Title: TG 20:0_34:2

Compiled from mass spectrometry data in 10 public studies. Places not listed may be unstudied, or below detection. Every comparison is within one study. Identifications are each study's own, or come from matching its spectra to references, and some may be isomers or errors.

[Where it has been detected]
  blood plasma (Homo sapiens) [3 studies]
  blood serum (Homo sapiens) [1 study]
  umbilical cord blood plasma (Homo sapiens) [1 study]
  MCF-7 cells (Homo sapiens) [1 study]
  T-47D cells (Homo sapiens) [1 study]
  A549 cells (Homo sapiens) [1 study]
  bone marrow-derived macrophages (Mus musculus) [1 study]
  liver (Mus musculus) [1 study]
  white adipose tissue (Myotis lucifugus) [1 study]

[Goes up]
  bone marrow-derived macrophages from male C57BL/6J mice; TLR3 ligand (48 h) vs no ligand, both preloaded with acetylated LDL: 4× (n=4)
  bone marrow-derived macrophages from male C57BL/6J mice; TLR4 ligand (48 h) vs no ligand, both preloaded with acetylated LDL: 3.8× (n=4)
  bone marrow-derived macrophages from male C57BL/6J mice; TLR7 ligand (48 h) vs no ligand, both preloaded with acetylated LDL: 2.6× (n=4)
  bone marrow-derived macrophages differentiated in culture from C57BL/6J mice; TLR2 ligand (24 h) vs untreated: 1.5× (n=4)
  bone marrow-derived macrophages differentiated in culture from C57BL/6J mice; TLR3 ligand (24 h) vs untreated: 2× (n=4)
  bone marrow-derived macrophages differentiated in culture from C57BL/6J mice; TLR4 ligand (24 h) vs untreated: 1.9× (n=4)
  bone marrow-derived macrophages differentiated in culture from C57BL/6J mice; TLR7 ligand (24 h) vs untreated: 1.7× (n=4)
  bone marrow-derived macrophages differentiated in culture from C57BL/6J mice; TLR9 ligand (24 h) vs untreated: 2× (n=4)
  human MCF-7 breast cancer cells; giredestrant (1 nM, 7 days) vs DMSO: 1.5× (n=4)
  human MCF-7 breast cancer cells; palbociclib (200 nM, 7 days) vs DMSO: 1.9× (n=4)
  human MCF-7 breast cancer cells; giredestrant plus palbociclib (7 days) vs DMSO: 3.5× (n=4)

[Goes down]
  human T-47D breast cancer cells; giredestrant (1 nM, 7 days) vs DMSO: 2.1× (n=4)
  human T-47D breast cancer cells; giredestrant plus palbociclib (7 days) vs DMSO: 3.1× (n=4)